**Gallus gallus Cystatin (P01038)**

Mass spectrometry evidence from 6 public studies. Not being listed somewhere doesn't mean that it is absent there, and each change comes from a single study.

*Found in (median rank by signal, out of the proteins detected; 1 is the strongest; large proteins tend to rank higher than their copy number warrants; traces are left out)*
brain: rank 120 of 6300 (1 study)
eggshell: rank 21 of 95 (1 study)
blood plasma: rank 110 of 660 (1 study)
midbrain: rank 2800 of 5800 (1 study)
liver: rank 2900 of 5300 (1 study)

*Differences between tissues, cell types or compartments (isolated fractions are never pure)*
migrasomes (collagen) vs cell body [Gallus gallus embryo cells]: 2.2-fold higher (n=3)